Ixodes ricinus Putative farnesoic acid o-methyltransferase (A0A090XAT2)

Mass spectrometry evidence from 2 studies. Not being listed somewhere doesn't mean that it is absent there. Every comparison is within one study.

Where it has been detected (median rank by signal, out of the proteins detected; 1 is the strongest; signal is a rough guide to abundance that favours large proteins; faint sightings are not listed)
* midgut — #94 of 940 (2 studies, 74 to 110)

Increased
* midgut of Ixodes ricinus nymphs; two days of feeding vs unfed: 2.4-fold (n=3)
* midgut of adult female Ixodes ricinus ticks; 3 days of feeding vs unfed: 1.9-fold (n=3)
* midgut of adult female Ixodes ricinus ticks; 4 days after detachment vs unfed: 1.9-fold (n=3)
* midgut of adult female Ixodes ricinus ticks; 6 days after detachment vs unfed: 2.3-fold (n=3)